## Tc00.1047053508209.150 (ER membrane protein complex subunit 7 beta-sandwich domain-containing protein), Trypanosoma cruzi

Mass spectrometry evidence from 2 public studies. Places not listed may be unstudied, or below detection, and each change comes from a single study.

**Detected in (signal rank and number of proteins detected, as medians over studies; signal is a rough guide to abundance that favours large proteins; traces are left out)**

- cultured cells: rank 950 of 1900 (1 study)
- cultured cells: rank 1100 of 1900 (1 study)
- epimastigotes: rank 4400 of 7500 (1 study)